# Rattus norvegicus Xylt1 – Xylosyltransferase 1

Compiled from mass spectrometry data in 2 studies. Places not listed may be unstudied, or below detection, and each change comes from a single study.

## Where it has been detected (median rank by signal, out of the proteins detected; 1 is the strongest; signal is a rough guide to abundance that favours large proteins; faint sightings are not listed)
* RCS cells: rank 1200 of 3400 (1 study)
* INS-1E cells: rank 5400 of 10000 (1 study)

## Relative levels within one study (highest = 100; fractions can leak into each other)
* fractions of INS-1E cells: membranes 100, nucleus 83, whole 42, cytoplasm 5

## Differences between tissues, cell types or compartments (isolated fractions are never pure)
* Rattus norvegicus INS-1E cells | cytoplasm vs total lysate | 11× lower (n=3)
* Rattus norvegicus INS-1E cells | membrane fraction vs total lysate | 1.9× higher (n=3)
* Rattus norvegicus INS-1E cells | nucleus vs total lysate | 1.9× higher (n=3)